## Bacteroides thetaiotaomicron BT_1234, Crp/Fnr family transcriptional regulator

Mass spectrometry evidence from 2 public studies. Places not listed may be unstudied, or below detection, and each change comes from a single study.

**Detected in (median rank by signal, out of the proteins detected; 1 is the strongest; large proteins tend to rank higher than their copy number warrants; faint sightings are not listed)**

- cultured cells (Bacteroides thetaiotaomicron with Agathobacter rectalis) [rank 1000 of 2000 (1 study)]
- cultured cells [rank 1200 of 2100 (2 studies, 1000 to 1400)]

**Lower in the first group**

- whole cells of Bacteroides thetaiotaomicron VPI-5482 | BT1221 (G6PDH) deletion vs wild type | 1.7x (n=6)
- whole cells of Bacteroides thetaiotaomicron VPI-5482 | rokA (glucokinase) deletion vs wild type | 1.9x (n=5)
- whole cells of Bacteroides thetaiotaomicron VPI-5482 | rokA deletion in ppGpp0 background vs ppGpp0 alone | 1.7x (n=6)